# Proteus mirabilis Porphobilinogen deaminase (hemC)

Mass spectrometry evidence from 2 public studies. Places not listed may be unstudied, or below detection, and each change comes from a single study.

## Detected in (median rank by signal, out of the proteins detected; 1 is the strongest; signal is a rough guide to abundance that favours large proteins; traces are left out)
- biofilm (Proteus mirabilis with Escherichia coli with Enterococcus faecalis)  rank 650 of 5700 (1 study)
- biofilm (Proteus mirabilis with Escherichia coli)  rank 630 of 5300 (1 study)
- biofilm (Proteus mirabilis with Enterococcus faecalis)  rank 700 of 5000 (1 study)
- cultured cells  rank 750 of 1700 (1 study)